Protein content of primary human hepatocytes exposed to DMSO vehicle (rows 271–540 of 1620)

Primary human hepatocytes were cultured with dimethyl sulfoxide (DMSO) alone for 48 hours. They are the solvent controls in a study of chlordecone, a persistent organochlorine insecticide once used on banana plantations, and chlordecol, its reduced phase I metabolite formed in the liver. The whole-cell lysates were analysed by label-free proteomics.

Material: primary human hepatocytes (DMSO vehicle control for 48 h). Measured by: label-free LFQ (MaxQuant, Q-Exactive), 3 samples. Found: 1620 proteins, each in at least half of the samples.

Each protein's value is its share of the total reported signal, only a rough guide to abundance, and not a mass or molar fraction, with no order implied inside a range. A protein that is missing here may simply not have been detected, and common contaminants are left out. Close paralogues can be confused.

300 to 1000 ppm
symbol,protein
ACADVL,"Very long-chain specific acyl-CoA dehydrogenase, mitochondrial"
ACO1,Cytoplasmic aconitate hydratase
ACO2,"Aconitate hydratase, mitochondrial"
ACOX1,Peroxisomal acyl-coenzyme A oxidase 1
ACTN4,Alpha-actinin-4
ACTR3,Actin-related protein 3
AGL,Glycogen debranching enzyme
AGMAT,"Guanidino acid hydrolase, mitochondrial"
AHCY,Adenosylhomocysteinase
AHNAK,Neuroblast differentiation-associated protein AHNAK
AK3,"GTP:AMP phosphotransferase AK3, mitochondrial"
AKR7A2,Aflatoxin B1 aldehyde reductase member 2
ALAD,Delta-aminolevulinic acid dehydratase
ALDH3A2,Aldehyde dehydrogenase family 3 member A2
ALDH5A1,"Succinate-semialdehyde dehydrogenase, mitochondrial"
ALDH8A1,2-aminomuconic semialdehyde dehydrogenase
ANP32A,Acidic leucine-rich nuclear phosphoprotein 32 family member A
ANXA5,Annexin A5
APMAP,Adipocyte plasma membrane-associated protein
APOE,Apolipoprotein E
APRT,Adenine phosphoribosyltransferase
ARF1,ADP-ribosylation factor 1
ARHGDIA,Rho GDP-dissociation inhibitor 1
ARL6IP1,ADP-ribosylation factor-like protein 6-interacting protein 1
ATP5F1D,"ATP synthase F(1) complex subunit delta, mitochondrial"
ATP5ME,"ATP synthase F(0) complex subunit e, mitochondrial"
ATP5MG,"ATP synthase F(0) complex subunit g, mitochondrial"
ATP5MK,"ATP synthase F(0) complex subunit k, mitochondrial"
ATP5PB,"ATP synthase peripheral stalk subunit b, mitochondrial"
ATP5PD,"ATP synthase peripheral stalk subunit d, mitochondrial"
ATP5PF,"ATP synthase peripheral stalk subunit F6, mitochondrial"
BDH2,Dehydrogenase/reductase SDR family member 6
BPHL,Serine hydrolase BPHL
CAP1,Adenylyl cyclase-associated protein 1
CARHSP1,Calcium-regulated heat-stable protein 1
CBS,Cystathionine beta-synthase
CCT2,T-complex protein 1 subunit beta
CCT3,T-complex protein 1 subunit gamma
CCT5,T-complex protein 1 subunit epsilon
CCT7,T-complex protein 1 subunit eta
CD81,CD81 antigen
CES2,Cocaine esterase
CLTC,Clathrin heavy chain 1
CLYBL,"Citramalyl-CoA lyase, mitochondrial"
CMBL,Carboxymethylenebutenolidase homolog
COX6C,Cytochrome c oxidase subunit 6C
COX7A2,"Cytochrome c oxidase subunit 7A2, mitochondrial"
COX7C,"Cytochrome c oxidase subunit 7C, mitochondrial"
CPT2,"Carnitine O-palmitoyltransferase 2, mitochondrial"
CRAT,Carnitine O-acetyltransferase
CRYL1,Lambda-crystallin homolog
CRYZ,Quinone oxidoreductase
CTNNA1,Catenin alpha-1
CTSZ,Cathepsin Z
CYB5B,Cytochrome b5 type B
CYB5R3,NADH-cytochrome b5 reductase 3
CYP2E1,Cytochrome P450 2E1
CYP3A5,Cytochrome P450 3A5
CYP4F2,Cytochrome P450 4F2
DDOST,Dolichyl-diphosphooligosaccharide--protein glycosyltransferase 48 kDa subunit
DHRS4,Dehydrogenase/reductase SDR family member 4
DHTKD1,2-oxoadipate dehydrogenase complex component E1
DLD,"Dihydrolipoyl dehydrogenase, mitochondrial"
DLST,"Dihydrolipoyllysine-residue succinyltransferase component of 2-oxoglutarate dehydrogenase complex, mitochondrial"
DNPH1,5-hydroxymethyl-dUMP N-hydrolase
DSTN,Destrin
ECHDC3,"Enoyl-CoA hydratase domain-containing protein 3, mitochondrial"
ECI2,Enoyl-CoA delta isomerase 2
EEF1D,Elongation factor 1-delta
EEF1G,Elongation factor 1-gamma
EIF3L,Eukaryotic translation initiation factor 3 subunit L
EIF6,Eukaryotic translation initiation factor 6
ENTPD5,Nucleoside diphosphate phosphatase ENTPD5
EPHX2,Bifunctional epoxide hydrolase 2
ERGIC1,Endoplasmic reticulum-Golgi intermediate compartment protein 1
ERP44,Endoplasmic reticulum resident protein 44
ESD,S-formylglutathione hydrolase
ETFDH,"Electron transfer flavoprotein-ubiquinone oxidoreductase, mitochondrial"
FAHD1,"Oxaloacetate tautomerase FAHD1, mitochondrial"
FAHD2A/FAHD2B,"Oxaloacetate tautomerase FAHD2A, mitochondrial"
FAM162A,Protein FAM162A
FDPS,Farnesyl pyrophosphate synthase
FLNA,Filamin-A
FLNB,Filamin-B
FMO3,Flavin-containing monooxygenase 3
FMO5,Flavin-containing monooxygenase 5
FTH1,Ferritin heavy chain
GALE,UDP-glucose 4-epimerase
GALT,Galactose-1-phosphate uridylyltransferase
GAMT,Guanidinoacetate N-methyltransferase
GANAB,Neutral alpha-glucosidase AB
GCDH,"Glutaryl-CoA dehydrogenase, mitochondrial"
GCSH,"Glycine cleavage system H protein, mitochondrial"
GDA,Guanine deaminase
GDI2,Rab GDP dissociation inhibitor beta
GLO1,Lactoylglutathione lyase
GLRX,Glutaredoxin-1
GNPNAT1,Glucosamine 6-phosphate N-acetyltransferase
GPT,Alanine aminotransferase 1
HAAO,"3-hydroxyanthranilate 3,4-dioxygenase"
HAGH,"Hydroxyacylglutathione hydrolase, mitochondrial"
HIBCH,"3-hydroxyisobutyryl-CoA hydrolase, mitochondrial"
HMGB1,High mobility group protein B1
HNRNPK,Heterogeneous nuclear ribonucleoprotein K
HSD17B12,Very-long-chain 3-oxoacyl-CoA reductase
HSP90AB2P,Putative heat shock protein HSP 90-beta 2
HYOU1,Hypoxia up-regulated protein 1
IQGAP2,Ras GTPase-activating-like protein IQGAP2
ISOC2,Isochorismatase domain-containing protein 2
ITGB1,Integrin beta-1
LAMP1,Lysosome-associated membrane glycoprotein 1
LGALS1,Galectin-1
LMAN1,Protein ERGIC-53
LMAN2,Vesicular integral-membrane protein VIP36
MGST3,"Glutathione S-transferase 3, mitochondrial"
MMUT,"Methylmalonyl-CoA mutase, mitochondrial"
MPC1,Mitochondrial pyruvate carrier 1
MTTP,Microsomal triglyceride transfer protein large subunit
MYDGF,Myeloid-derived growth factor
NADK2,"NAD kinase 2, mitochondrial"
NAPRT,Nicotinate phosphoribosyltransferase
NCL,Nucleolin
NDUFA4,Cytochrome c oxidase subunit NDUFA4
NHERF1,Na(+)/H(+) exchange regulatory cofactor NHE-RF1
NIT1,Deaminated glutathione amidase
NNMT,Nicotinamide N-methyltransferase
NNT,"NAD(P) transhydrogenase, mitochondrial"
NUDT5,ADP-sugar pyrophosphatase
PAICS,Bifunctional phosphoribosylaminoimidazole carboxylase/phosphoribosylaminoimidazole succinocarboxamide synthetase
PCBP1,Poly(rC)-binding protein 1
PCBP2/PCBP3,Poly(rC)-binding protein 2
PCCB,"Propionyl-CoA carboxylase beta chain, mitochondrial"
PCYOX1,Prenylcysteine oxidase 1
PDHB,"Pyruvate dehydrogenase E1 component subunit beta, mitochondrial"
PDIA4,Protein disulfide-isomerase A4
PDIA6,Protein disulfide-isomerase A6
PDLIM1,PDZ and LIM domain protein 1
PECR,Peroxisomal trans-2-enoyl-CoA reductase
PEPD,Xaa-Pro dipeptidase
PGD,"6-phosphogluconate dehydrogenase, decarboxylating"
PGRMC1,Membrane-associated progesterone receptor component 1
PHGDH,D-3-phosphoglycerate dehydrogenase
PIPOX,Peroxisomal sarcosine oxidase
PNP,Purine nucleoside phosphorylase
PNPO,Pyridoxine-5'-phosphate oxidase
PON1,Serum paraoxonase/arylesterase 1
PON2,Serum paraoxonase/arylesterase 2
POR,NADPH--cytochrome P450 reductase
PPA2,"Inorganic pyrophosphatase 2, mitochondrial"
PPIF,"Peptidyl-prolyl cis-trans isomerase F, mitochondrial"
PRDX4,Peroxiredoxin-4
PRKCSH,Glucosidase 2 subunit beta
PRXL2A,Peroxiredoxin-like 2A
PSAT1,Phosphoserine aminotransferase
PSMA1,Proteasome subunit alpha type-1
PSMA2,Proteasome subunit alpha type-2
PSMA3,Proteasome subunit alpha type-3
PSMA4,Proteasome subunit alpha type-4
PSMA5,Proteasome subunit alpha type-5
PSMA6,Proteasome subunit alpha type-6
PSMA7,Proteasome subunit alpha type-7
PSMB1,Proteasome subunit beta type-1
PSMB4,Proteasome subunit beta type-4
RACK1,Small ribosomal subunit protein RACK1
RAN,GTP-binding nuclear protein Ran
RDH16,Retinol dehydrogenase 16
RGN,Regucalcin
RHOC,Rho-related GTP-binding protein RhoC
RPL10,Large ribosomal subunit protein uL16
RPL10A,Large ribosomal subunit protein uL1
RPL11,Large ribosomal subunit protein uL5
RPL12,Large ribosomal subunit protein uL11
RPL13A,Large ribosomal subunit protein uL13
RPL14,Large ribosomal subunit protein eL14
RPL15,Large ribosomal subunit protein eL15
RPL17,Large ribosomal subunit protein uL22
RPL18,Large ribosomal subunit protein eL18
RPL18A,Large ribosomal subunit protein eL20
RPL21,Large ribosomal subunit protein eL21
RPL22,Large ribosomal subunit protein eL22
RPL23A,Large ribosomal subunit protein uL23
RPL24,Large ribosomal subunit protein eL24
RPL27,Large ribosomal subunit protein eL27
RPL27A,Large ribosomal subunit protein uL15
RPL28,Large ribosomal subunit protein eL28
RPL3,Large ribosomal subunit protein uL3
RPL30,Large ribosomal subunit protein eL30
RPL32,Large ribosomal subunit protein eL32
RPL4,Large ribosomal subunit protein uL4
RPL6,Large ribosomal subunit protein eL6
RPL7A,Large ribosomal subunit protein eL8
RPL9,Large ribosomal subunit protein uL6
RPLP0/RPLP0P6,Large ribosomal subunit protein uL10
RPN1,Dolichyl-diphosphooligosaccharide--protein glycosyltransferase subunit 1
RPN2,Dolichyl-diphosphooligosaccharide--protein glycosyltransferase subunit 2
RPS10,Small ribosomal subunit protein eS10
RPS11,Small ribosomal subunit protein uS17
RPS13,Small ribosomal subunit protein uS15
RPS14,Small ribosomal subunit protein uS11
RPS15,Small ribosomal subunit protein uS19
RPS15A,Small ribosomal subunit protein uS8
RPS16,Small ribosomal subunit protein uS9
RPS17,Small ribosomal subunit protein eS17
RPS18,Small ribosomal subunit protein uS13
RPS19,Small ribosomal subunit protein eS19
RPS2,Small ribosomal subunit protein uS5
RPS21,Small ribosomal subunit protein eS21
RPS23,Small ribosomal subunit protein uS12
RPS24,Small ribosomal subunit protein eS24
RPS25,Small ribosomal subunit protein eS25
RPS26/RPS26P11,Small ribosomal subunit protein eS26
RPS27A/UBA52/UBB/…,Ubiquitin-ribosomal protein eS31 fusion protein
RPS3,Small ribosomal subunit protein uS3
RPS3A,Small ribosomal subunit protein eS1
RPS4X/RPS4Y2,"Small ribosomal subunit protein eS4, X isoform"
RPS5,Small ribosomal subunit protein uS7
RPS6,Small ribosomal subunit protein eS6
RPS7,Small ribosomal subunit protein eS7
RPS8,Small ribosomal subunit protein eS8
RTN4,Reticulon-4
SARDH,"Sarcosine dehydrogenase, mitochondrial"
SCARB2,Lysosome membrane protein 2
SCCPDH,Saccharopine dehydrogenase-like oxidoreductase
SDHB,"Succinate dehydrogenase [ubiquinone] iron-sulfur subunit, mitochondrial"
SEC14L2,SEC14-like protein 2
SET/SETSIP,Protein SET
SFN,14-3-3 protein sigma
SFXN1,Sideroflexin-1
SH3BGRL3,SH3 domain-binding glutamic acid-rich-like protein 3
SLC25A1,"Tricarboxylate transport protein, mitochondrial"
SLC25A10,Mitochondrial dicarboxylate carrier
SLC25A20,Mitochondrial carnitine/acylcarnitine carrier protein
SLC27A5,Long-chain fatty acid transport protein 5
SND1,Staphylococcal nuclease domain-containing protein 1
SQOR,"Sulfide:quinone oxidoreductase, mitochondrial"
SSR4,Translocon-associated protein subunit delta
ST13/ST13P5,Hsc70-interacting protein
SUCLG1,"Succinate--CoA ligase [ADP/GDP-forming] subunit alpha, mitochondrial"
TAGLN2,Transgelin-2
TALDO1,Transaldolase
TBCA,Tubulin-specific chaperone A
TCP1,T-complex protein 1 subunit alpha
TIMM13,Mitochondrial import inner membrane translocase subunit Tim13
TKT,Transketolase
TMED10,Transmembrane emp24 domain-containing protein 10
TMED7,Transmembrane emp24 domain-containing protein 7
TMED9,Transmembrane emp24 domain-containing protein 9
TMEM205,Transmembrane protein 205
TPM3,Tropomyosin alpha-3 chain
TPP1,Tripeptidyl-peptidase 1
TPT1,Translationally-controlled tumor protein
TUBA1C,Tubulin alpha-1C chain
TUBA4A,Tubulin alpha-4A chain
TUFM,"Elongation factor Tu, mitochondrial"
TXNDC5,Thioredoxin domain-containing protein 5
TYMP,Thymidine phosphorylase
UBA1,Ubiquitin-like modifier-activating enzyme 1
UGT1A7,UDP-glucuronosyltransferase 1A7
UGT1A9/UGT1A8,UDP-glucuronosyltransferase 1A9
UGT2B10,UDP-glucuronosyltransferase 2B10
UQCRH,"Cytochrome b-c1 complex subunit 6, mitochondrial"
UQCRQ,Cytochrome b-c1 complex subunit 8
UROC1,Urocanate hydratase
VCP,Transitional endoplasmic reticulum ATPase
WDR1,WD repeat-containing protein 1
YWHAB,14-3-3 protein beta/alpha
YWHAE,14-3-3 protein epsilon
YWHAG,14-3-3 protein gamma
YWHAQ,14-3-3 protein theta
YWHAZ,14-3-3 protein zeta/delta